# Mouse bEnd.3 brain endothelial cells exposed to few-layer graphene versus untreated cells

bEnd.3 mouse brain endothelial cells are used as an in vitro model of the blood–brain barrier. Confluent monolayers were given 10 µg/mL of sonicated few-layer graphene for 24 hours, then washed to remove surface-bound material and lysed whole. Few-layer graphene is a stack of a small number of unoxidized graphene sheets. Endothelial cells can take it up into large intracellular vesicles.

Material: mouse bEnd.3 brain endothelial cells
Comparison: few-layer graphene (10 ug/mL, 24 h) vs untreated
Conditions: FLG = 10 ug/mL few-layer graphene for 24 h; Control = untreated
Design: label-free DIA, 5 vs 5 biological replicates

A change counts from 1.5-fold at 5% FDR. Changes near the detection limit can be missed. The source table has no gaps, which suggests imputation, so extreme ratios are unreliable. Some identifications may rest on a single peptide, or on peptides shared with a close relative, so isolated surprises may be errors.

Of 5119 proteins tested, 1 was higher and none lower in “FLG” than in “Control”.

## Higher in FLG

| gene | fold change | same direction in |
| --- | --- | --- |
| Lmna | 1.6x | 5/5 |

Lamin A/C, a structural protein of the nuclear lamina, is higher than in untreated cells, and its rise is modest.